Urea-insoluble proteins of transparent human lenses: middle-aged versus young adult donors

Transparent lenses from donors aged 48 to 64 were compared with those from donors aged 18 to 22. Each lens was split into inner nucleus, outer nucleus and cortex. Buffer-soluble and then urea-soluble proteins were extracted, leaving a urea-insoluble pellet rich in membranes, cytoskeleton and aggregated protein. Lens fiber proteins are not renewed, so age-related damage can make normally soluble proteins insoluble.

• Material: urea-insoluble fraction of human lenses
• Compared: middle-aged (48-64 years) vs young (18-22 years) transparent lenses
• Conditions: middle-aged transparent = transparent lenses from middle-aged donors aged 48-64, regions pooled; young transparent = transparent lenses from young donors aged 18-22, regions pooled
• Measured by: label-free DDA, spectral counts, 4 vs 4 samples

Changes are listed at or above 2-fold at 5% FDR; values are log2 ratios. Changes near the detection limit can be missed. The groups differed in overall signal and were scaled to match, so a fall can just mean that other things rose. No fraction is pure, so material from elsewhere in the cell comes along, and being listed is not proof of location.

Of 623 proteins compared, 8 were higher and 5 lower in “middle-aged transparent” than in “young transparent”.

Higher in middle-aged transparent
• FAH [P16930] | +2.9, 4/4 agree
• CRYGD [P07320] | +2.3, 4/4 agree
• AKR1B1 [P15121] | +2.2, 4/4 agree
• CRYBA1 [P05813] | +2.0, 4/4 agree
• CRYBB1 [P53674] | +1.6, 4/4 agree
• TKT [P29401] | +1.6, 4/4 agree
• CRYAA [P02489] | +1.5, 4/4 agree

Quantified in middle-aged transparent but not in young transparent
• QDPR [P09417] | 4/4 replicates

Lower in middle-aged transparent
• CDH2 [P19022] | -4.5, 4/4 agree
• CTNNA2 [P26232] | -3.5, 4/4 agree
• CXADR [P78310] | -3.4, 4/4 agree
• CD151 [P48509] | -3.2, 4/4 agree

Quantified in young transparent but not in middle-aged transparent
• CAVIN1 [Q6NZI2] | 4/4 replicates

Crystallins (gamma-D, beta-A3, beta-B1, alpha-A) and the soluble enzymes aldose reductase (AKR1B1), transketolase and fumarylacetoacetase are higher in the insoluble fraction of middle-aged lenses. This fits the known insolubilization of lens proteins with age. Membrane adhesion proteins such as N-cadherin, alpha-2 catenin, CXADR and CD151 are lower, and this may reflect dilution by the incoming crystallins rather than an actual loss.